## ERI3 ERI1 exoribonuclease 3, Bos taurus [A6QLH5]

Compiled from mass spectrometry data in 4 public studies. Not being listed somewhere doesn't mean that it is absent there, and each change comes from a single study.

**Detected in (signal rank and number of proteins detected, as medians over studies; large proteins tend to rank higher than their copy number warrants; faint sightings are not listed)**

- submandibular gland  #1600 of 3100 (1 study)
- arcuate nucleus  #2400 of 4300 (1 study)
- anterior pituitary  #2500 of 3800 (1 study)
- myoblasts  #3100 of 4800 (1 study)

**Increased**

- conventional differentiation medium vs undifferentiated myoblasts in myoblast medium, in primary bovine myoblast lines derived from skeletal muscle and expanded in culture: 1.6× (n=2)